yobB (Uncharacterized protein YobB), Escherichia coli

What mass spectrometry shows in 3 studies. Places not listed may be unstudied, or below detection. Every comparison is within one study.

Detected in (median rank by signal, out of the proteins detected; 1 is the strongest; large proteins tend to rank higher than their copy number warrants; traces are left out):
cultured cells — #1400 of 2700 (1 study)

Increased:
Escherichia coli ATCC 25922 grown to early stationary phase in Mueller-Hinton broth; nitroxoline-resistant mutant M1 vs wild type: 2.7x (n=4)

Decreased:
uropathogenic Escherichia coli CFT073 cells grown in MOPS glucose minimal medium; aerobic vs anaerobic growth, wild type: 7.5x (n=3)
Escherichia coli ATCC 25922 grown to early stationary phase in Mueller-Hinton broth; nitroxoline-resistant mutant M10 vs wild type: 1.9x (n=4)
Escherichia coli ATCC 25922 cells grown in LB to early stationary phase; corramycin (0.125x MIC) vs DMSO: 2x (n=4)